CNAG_04981, Catalase in Cryptococcus neoformans

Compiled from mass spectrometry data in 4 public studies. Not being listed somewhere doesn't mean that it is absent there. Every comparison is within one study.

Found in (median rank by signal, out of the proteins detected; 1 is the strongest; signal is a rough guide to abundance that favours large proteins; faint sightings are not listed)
* cultured cells; #370 of 2700 (3 studies, 350 to 770)

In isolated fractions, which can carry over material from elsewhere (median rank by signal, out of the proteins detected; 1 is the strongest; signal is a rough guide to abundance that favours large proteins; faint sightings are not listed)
* cultured cells, cytoplasm; #94 of 820 (1 study)

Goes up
* DMEM at 37°C and 5% CO2 vs YPD at 30°C, wild type — Cryptococcus neoformans KN99 cells — 3.4-fold (n=4)